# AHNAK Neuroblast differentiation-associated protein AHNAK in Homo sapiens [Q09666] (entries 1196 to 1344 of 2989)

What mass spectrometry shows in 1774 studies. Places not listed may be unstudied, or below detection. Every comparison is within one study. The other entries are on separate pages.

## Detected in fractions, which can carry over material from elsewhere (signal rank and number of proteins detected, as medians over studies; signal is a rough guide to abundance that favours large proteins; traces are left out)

  HEK293 cells, chromatin	#1100 of 4500 (1 study)
  kidney organoids, cellular fraction	#1100 of 4100 (1 study)
  HEK293F cells, nucleus	#1300 of 5100 (1 study)

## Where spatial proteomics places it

  cytoplasm (UniProt gives nucleus)	MRC-5 cells, fibroblasts
  nucleus	NCI-H1568 cells, NCI-H1975 cells, NCI-H2009 cells, NCI-H727 cells, HCT116 cells

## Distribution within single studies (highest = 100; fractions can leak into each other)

  thyroid cancer cells 100, kidney cancer cell lines 98, pleura cancer cell lines 86, ovary cancer cell lines 75, down to haematopoietic and lymphoid cancer cell lines 14
  T47D cells 100, HCC1143 cells 77, CAL-51 cells 73, MDA-MB-157 cells 72, down to HCC1419 cells 38
  MDA-MB-231 cells 100, SUM185PE cells 96, HCC1937 cells 90, MDA-MB-468 cells 60, down to HCC2157 cells 34
  HPNE cells 100, PANC-1 cells 63, BxPC-3 cells 26
  hepatic stellate cells 100, liver sinusoidal endothelial cells 80, Kupffer cells 51, hepatocytes 16
  foreskin fibroblasts 100, embryoid bodies 13, induced pluripotent stem cells 6
  HT-29 cells 100, RKO cells 54, induced pluripotent stem cells 10
  foreskin fibroblasts 100, embryoid bodies 20, embryonic stem cells 11
  embryoid bodies 100, foreskin fibroblasts 84, embryonic stem cells 19
  stratum corneum 100, epidermis 94, subcutis 12, dermis 12
  adipose-derived mesenchymal stromal cells extracellular vesicles 100, dermal fibroblasts extracellular vesicles 42, adipose-derived mesenchymal stromal cells culture medium 2, dermal fibroblasts culture medium 1
  Mono-Mac-6 cells 100, MM1 cells 97, MOLM-13 cells 91, MM6 cells 79, down to RS4;11 cells 1
  RPMI-7951 cells 100, SK-MEL-3 cells 45, A375 cells 36, G-361 cells 19, down to SH-4 cells 13
  TALL-104 cells 100, ALL-SIL cells 83, CCRF-SB cells 45, A3 cells 43, down to HPB-ALL cells 3
  SU.86.86 cells 100, KYSE-270 cells 70, TT cells 1, COR-L24 cells 1
  AsPC-1 cells 100, PL45 cells 89, Hs 766T cells 71, MIA PaCa-2 cells 50
  foreskin fibroblasts 100, 2102Ep cells 3, embryonic stem cells 1
  SK-BR-3 cells membranes 100, Caco-2 cells membranes 78, PNT2 cells membranes 30
  HFE cells 100, NUGC cells 44, MKN cells 22
  HUVEC 100, iPSC-derived endothelial cells 72, induced pluripotent stem cells 1
  fractions of trophectoderm stem cells: whole 100, extracellular vesicles 68, nanovesicles 32
  CAL-33 cells 100, SK-N-AS cells 53, HEK293T cells 3, Jurkat cells 1
  skull 100, vertebra 46, pelvis 37
  RPE1 cells 100, U2OS cells 90, HCT116 cells 30, HEK293T cells 5
  SNU-387 cells 100, HLE cells 98, HLF cells 92, SNU-182 cells 66, down to PLC/PRF/5 cells 6
  NCI-H1975 cells 100, LPS141 cells 86, BLM cells 80, SK-MEL-147 cells 46, down to Jurkat cells 3
  U266 cells extracellular vesicles 100, MM.1S cells extracellular vesicles 1, H929 cells extracellular vesicles 1
  SW1990 cells 100, AsPC-1 cells 80, PANC-1 cells 72, Panc 10.05 cells 71, down to MIA PaCa-2 cells 32
  GAMG cells 100, U2OS cells 86, A549 cells 55, MCF7 cells 34, down to Jurkat cells 3
  SNU-387 cells 100, HLE cells 99, HLF cells 93, SNU-182 cells 67, down to PLC/PRF/5 cells 6
  GIN31 cells 100, astrocytes 37, GIN8 cells 28, GIN28 cells 18
  GIN31 cells membranes 100, GIN8 cells membranes 45, astrocytes membranes 37, GIN28 cells membranes 32
  SK-OV-3 cells 100, KURAMOCHI cells 36, IGROV1 cells 29, JHOC-5 cells 28, down to A2780 cells 1
  gastric tumor stroma 100, gastric tumor tissue 50, gastric tumor tissue immune cells 39
  NOMO-1 cells 100, K562 cells 84, MOLM-16 cells 23
  MDA-MB-231 cells 100, MCF10A cells 70, BT-549 cells 27
  fractions of HEK293T cells: microsomes 100, whole 89, REEP5-positive ER membrane vesicles 54
  fractions of aorta: whole extract 100, anion exchange late peak 7, anion exchange early peak 6
  fractions of aorta: heparin cation exchange peak 100, whole extract 17, anion exchange late peak 1
  fractions of MDA-MB-231 cells: motile vesicles 100, small extracellular vesicles 93, blebbisomes 53, large extracellular vesicles 35

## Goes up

  human A375 melanoma cells | auranofin vs untreated control | 1.5x (n=3)
  human A549 lung adenocarcinoma cells | dexamethasone (1 µM, 48 h) vs untreated | 2.5x (n=4)
  human A673 Ewing sarcoma cells with doxycycline-inducible EWSR1-FLI1 shRNA | doxycycline-induced EWSR1-FLI1 knockdown vs untreated | 2.2x (n=3)
  human acute myeloid leukaemia cells | TGS1 knockdown vs control shRNA | 3.1x (n=3)
  albumin-depleted amniotic fluid from pregnant women | about 31-33 weeks vs about 20 weeks of gestation | 2.4x (n=7)
  albumin-depleted amniotic fluid from pregnant women | about 31-33 weeks vs about 26 weeks of gestation | 1.9x (n=7)
  extracellular vesicles isolated from human amniotic fluid | term vs second trimester gestation | 2.3x (n=6)
  angular gyrus of human brain, sarkosyl-insoluble fraction | Alzheimer's disease vs age-matched controls | 1.6x (n=44)
  human ASC/TERT1 adipose-derived mesenchymal stem cells carrying an empty vector | osteogenic induction for 14 days vs growth medium (day 0), mock control cells | 1.5x (n=3)
  chromatin fraction of human BLaER1 cells | ML-792 (SUMOi) vs DMSO, 24 h after induction | 3.9x (n=3)
  large extracellular vesicles isolated from blood plasma of healthy adults | 7 days storage vs immediate processing, citrate tube | 8.1x (n=3)
  extracellular vesicles released by primary human brain microvascular endothelial cells grown in culture | 100 µM morphine (24 h) vs untreated | 1.7x (n=3)
  engineered cardiac microtissues from human embryonic stem cell-derived cardiomyocytes and fibroblasts | hESC-macrophage engraftment vs no macrophages, day 14 | 1.6x (n=9)
  cerebrospinal fluid from human patients | subarachnoid hemorrhage vs control | 1.5x (n=4)
  human CHLA-25 Ewing sarcoma cells with doxycycline-inducible EWSR1-ERG shRNA | doxycycline-induced EWSR1-ERG knockdown vs untreated | 1.6x (n=3)
  differentiated epithelial cells of human colon organoids grown in vitro vs stem cells of human colon organoids grown in vitro | differentiated cells vs stem cells | 2.5x (n=3)
  embryoid bodies differentiated from human hi12 iPSCs vs human hi12 induced pluripotent stem cells | embryoid bodies vs iPSCs | 2x (n=3)
  embryoid bodies differentiated from human H9 embryonic stem cells vs human H9 embryonic stem cells | embryoid body differentiation vs undifferentiated stem cells | 1.8x (n=3)
  embryoid bodies differentiated from human HS980 embryonic stem cells vs human HS980 embryonic stem cells | embryoid body differentiation vs undifferentiated stem cells | 5.2x (n=3)
  microdissected parenchymal regions of pancreas from pancreatic ductal adenocarcinoma patients | neoplastic parenchyma vs histologically healthy acinar parenchyma | 1.8x (n=9)
  frontal cortex tissue homogenates from human donors | Alzheimer's disease (Braak 4-6) vs non-demented controls (Braak 0-3) | 1.6x (n=30)
  frontal cortex tissue homogenates from human donors | cerebral amyloid angiopathy vs non-demented controls (Braak 0-3) | 2.1x (n=5)
  human H1944 lung adenocarcinoma cells grown after hormone deprivation | hydrocortisone (2.75 µM, 48 h) vs vehicle | 6.3x (n=3)
  human HCC827 lung adenocarcinoma cells | gefitinib-resistant HCC827/GR vs parental HCC827 | 1.8x (n=3)
  human Flp-In T-REx HEK293 cells inducibly expressing V5-FLAG-tagged GCase or empty vector | E326K GCase overexpression vs empty vector | 1.3x (n=2)
  human HEK293 cells | MRPS31 knockout vs wild type | 1.9x (n=4)
  human HEK293 cells | COX6B1 knockout vs wild type | 1.5x (n=3)
  human HEK293 cells | ATP5F1B knockout vs wild type | 2.3x (n=3)
  human HEK293T cells | NDUFAF1 knockout vs wild type | 1.6x (n=3)
  CD34-positive hematopoietic stem cells from mobilized peripheral blood of healthy donors, expanded in vitro | 14 days on 3D PDMS scaffolds vs day 0 | 1.9x (n=4)
  human induced pluripotent stem cells undergoing hepatogenic differentiation | day 12 of hepatogenic differentiation vs day 0 undifferentiated | 93x (n=4)
  human induced pluripotent stem cells undergoing hepatogenic differentiation | day 12 of HC3X differentiation vs day 0 undifferentiated | 94x (n=4)
  human induced pluripotent stem cells undergoing hepatogenic differentiation | day 20 of HC3X differentiation vs day 0 undifferentiated | 51x (n=4)
  human HFFF-TERT fibroblasts, cell-surface glycoprotein enrichment | vaccinia virus infection (18 h) vs mock | 1.5x (n=2)
  human HL-60 clone 15 cells | sodium butyrate (0.5 mM, 5 days) vs undifferentiated | 3.4x (n=4)
  human HL-60 clone 15 cells | sodium butyrate plus IL-5 (5 days) vs undifferentiated | 4.6x (n=4)
  human HT29 colorectal cancer cells | PHD2 and GSTP1 double knockout vs control | 2x (n=3)
  human HT-29 colorectal adenocarcinoma cells | 50 µM mitragynine (24 h) vs DMSO vehicle | 1.8x (n=5)
  human imBMEP-A immortalized bone marrow erythroid progenitor cells | day 7 vs day 0 of differentiation | 5.9x (n=8)
  total lysate of human IMR90 lung fibroblasts | replicative senescent vs proliferative | 1.5x (n=4)
  induced hepatocytes differentiated from human iPSCs in culture vs human induced pluripotent stem cells | induced hepatocytes vs iPSCs, both control | 19x (n=5)
  human hiPSC-derived Ngn2-induced neurons vs human hiPSCs | Ngn2-induced neurons (18 days) vs hiPSCs | 6.5x (n=2)
  human iPSC-derived NGN2-induced glutamatergic neurons | differentiation time point 10 vs time point 1 | 3.7x (n=2)
  H9 human embryonic stem cells differentiating into induced neurons by NGN2 induction | day 1 vs day 0 of neuronal differentiation | 1.8x (n=2)
  H9 human embryonic stem cells differentiating into induced neurons by NGN2 induction | day 2 vs day 0 of neuronal differentiation | 5.3x (n=2)
  H9 human embryonic stem cells differentiating into induced neurons by NGN2 induction | day 4 vs day 0 of neuronal differentiation | 6.3x (n=2)
  H9 human embryonic stem cells differentiating into induced neurons by NGN2 induction | day 6 vs day 0 of neuronal differentiation | 4.3x (n=2)
  H9 human embryonic stem cells differentiating into induced neurons by NGN2 induction | day 8 vs day 0 of neuronal differentiation | 2.4x (n=2)
  human iPSC-derived cardiomyocytes | day 60 vs day 5 of maturation, cTnC D65A mutant | 1.7x (n=3)
  human iPSC-derived cortical neurons | HTT antisense oligonucleotide vs non-targeting control antisense oligonucleotide | 2.5x (n=5)
  human iPSC-derived endothelial cells vs human induced pluripotent stem cells | iPSC-derived endothelial cells (day 21) vs undifferentiated iPSCs | 46x (n=3)
  human induced pluripotent stem cells differentiated into keratinocytes in culture | day 17 of differentiation vs day 0 | 22x (n=5)
  human NGN3-inducible iPSC-derived neurons (NGN3m line) differentiated in culture | day 3 vs day 0 of doxycycline-induced NGN3 differentiation | 16x (n=3)
  human NGN3-inducible iPSC-derived neurons (NGN3m line) differentiated in culture | day 5 vs day 0 of doxycycline-induced NGN3 differentiation | 4.4x (n=3)
  human Ff-I01 iPSCs differentiated into hepatocyte-like cells in 2D culture | day 4 of differentiation vs day 0 iPSCs | 12x (n=2)
  human Ff-I01 iPSCs differentiated into hepatocyte-like cells in 2D culture | day 7 of differentiation vs day 0 iPSCs | 17x (n=3)
  human Ff-I01 iPSCs differentiated into hepatocyte-like cells in 2D culture | day 9 of differentiation vs day 0 iPSCs | 21x (n=3)
  human Ff-I01 iPSCs differentiated into hepatocyte-like cells in 2D culture | day 11 of differentiation vs day 0 iPSCs | 36x (n=3); this study has 3 more such comparisons
  human jejunal enteroids derived from adult stem cells | apical-out suspension culture vs Matrigel culture, both in differentiation medium for 6 days | 1.7x (n=4)
  human JeKo-1 mantle cell lymphoma cells with CRISPR activation | CTL019 CAR-T cells (3 days) vs no CAR-T cells, non-targeting control | 2x (n=3)
  human Jurkat T cells | activation for 6 h vs unstimulated | 1.9x (n=3)
  human Jurkat T cells | activation for 18 h vs unstimulated | 1.8x (n=3)
  human K029A melanoma cells | chronic BRAF-inhibitor resistant vs parental, both DMSO-treated | 3.6x (n=3)
  lysosomes isolated by Lyso-IP from human K562 CRISPRi cells (total lysosomal extract) | MYLIP knockdown vs non-targeting control | 1.4x (n=3)
  lysosomes isolated by Lyso-IP from human K562 CRISPRi cells (total lysosomal extract) | ATP6V1E1 knockdown vs non-targeting control | 1.7x (n=3)
  formalin-fixed paraffin-embedded kidney transplant biopsies from patients | polyomavirus BK nephropathy vs stable graft function control | quantified only in BK nephropathy (n=5, technical repeats)
  RIPA-soluble protein fraction of human liver tissue | severe alcohol-related hepatitis vs healthy liver | 1.5x (n=11)
  RIPA-soluble protein fraction of human liver tissue | alcohol-related cirrhosis vs healthy liver | 2x (n=11)
  human LNCaP cells grown in charcoal-stripped serum medium | 10 nM R1881 vs ethanol vehicle | 8.4x (n=3)
  membrane proteins from human lung adenocarcinoma cell lines | CL1-5 cell line vs CL1-0 cell line | 3.9x (n=3)
  laser-microdissected cells from FFPE lymph node tissue of a patient with composite lymphoma | classical Hodgkin lymphoma cells vs germinal centre B cells | 2.1x (n=4, technical repeats)
  monocyte-derived myeloid cells from healthy human blood donors vs monocytes from healthy human blood donors | M1 macrophages vs monocytes | 1.7x (n=3)
  monocyte-derived myeloid cells from healthy human blood donors vs monocytes from healthy human blood donors | M2 macrophages vs monocytes | 1.9x (n=3)
  serum-free culture medium of human MDA-MB-231 breast cancer cells | palbociclib (7 days) vs DMSO | 1.7x (n=3)
  human MDA-MB-231 triple-negative breast cancer cells | radioresistant vs parental (radiosensitive) | 2.5x (n=3)
  Mel-167 circulating melanoma tumor cell line with doxycycline-inducible CTTN shRNA | doxycycline-induced CTTN knockdown vs uninduced | 1.6x (n=3)
  mitochondria isolated from COX4I1-knockout human MOLM-13 leukemia cells | wild-type COX4I1 cDNA vs empty vector | 1.4x (n=3)
  human NB1 neuroblastoma cells | ALKAL2 with lorlatinib vs ALKAL2 alone, 24 h | 1.3x (n=2)
  hSYN1::dTomato-positive cells FACS-sorted from telencephalic organoids grown from human H9 dual reporter stem cells | day 120 vs day 40 in hSYN1::dTomato+ neurons | 2.5x (n=3)
  formalin-fixed paraffin-embedded pancreas tissue from people | pancreatic ductal adenocarcinoma vs normal | 4.3x (n=9)
  pancreatic cells differentiated in vitro from human embryonic stem cell line HUES8 | day 59 duct-like organoids vs day 13 pancreatic progenitors | 1.6x (n=3)
  human prostate cancer cells | PDIA1 knockdown vs scrambled control | 3.6x (n=5)
  human RD-ES Ewing sarcoma cells with doxycycline-inducible EWSR1-FLI1 shRNA | doxycycline-induced EWSR1-FLI1 knockdown vs untreated | 1.5x (n=3)
  human ReNcell neural stem cells differentiated into neurons | day 3 vs day 0 of neuronal induction, 2D culture | 2.3x (n=2)
  human ReNcell neural stem cells differentiated into neurons | day 8 vs day 0 of neuronal induction, 2D culture | 1.9x (n=2)
  human ReNcell neural stem cells differentiated into neurons | day 3 vs day 0 of neuronal induction, 3D culture | 1.4x (n=2)
  human induced pluripotent stem cell-derived retinal pigment epithelium monolayers | 48 h after enzymatic dissociation vs undissociated monolayer | 1.9x (n=3)
  human SH-SY5Y neuroblastoma cells | retinoic acid (7 days) vs vehicle | quantified only in RA 7 d (n=3)
  human SH-SY5Y neuroblastoma cells | heterozygous USP7 knockout vs wild type, undifferentiated | 1.9x (n=3)
  human SH-SY5Y neuroblastoma cells | heterozygous USP7 knockout vs wild type, differentiated | 3.1x (n=3)
  human SH-SY5Y neuroblastoma cells | FT671 vs DMSO, undifferentiated | 2.2x (n=3)
  human SUM159 breast cancer cells | MZ1-resistant vs parental | 2.1x (n=4)
  human SW620 colorectal cancer cells | oxaliplatin vs untreated, both with scramble siRNA | 2.7x (n=3)
  human SW620 colorectal cancer cells | oxaliplatin vs untreated, both with OGT knockdown | 3.7x (n=3)
  laser-microdissected grey matter of temporal cortex from human post-mortem brain | semantic dementia vs non-demented controls | 2.1x (n=22)
  post-mortem middle temporal lobe grey matter from human donors | early-onset Alzheimer's disease vs age-matched cognitively unimpaired younger controls | 1.9x (n=11)
  post-mortem middle temporal lobe grey matter from human donors | late-onset Alzheimer's disease vs age-matched cognitively unimpaired older controls | 1.6x (n=31)
  human naive pluripotent stem cells differentiated in 2D culture toward trophectoderm | 2% DMSO vs N2B27 medium without DMSO | 2.9x
  human U1 promonocytic cells latently infected with HIV-1 | prostratin vs untreated | 1.9x (n=3)
  extracellular vesicles from human U266 multiple myeloma cells vs extracellular vesicles from human MM.1s multiple myeloma cells | U266 EVs vs MM.1s EVs | 820x (n=3)
  culture supernatant of human U937 cells | TNF plus Smac mimetic plus IDN-6556 (3 h) vs untreated | 2.9x (n=4)
  culture supernatant of human U937 cells | TNF plus Smac mimetic (7 h) vs untreated | 2.6x (n=4)
  culture supernatant of human U937 cells | TNF plus Smac mimetic plus IDN-6556 (7 h) vs untreated | 4.1x (n=4)
  human U937 promonocytic cells | prostratin vs untreated | 1.4x (n=3)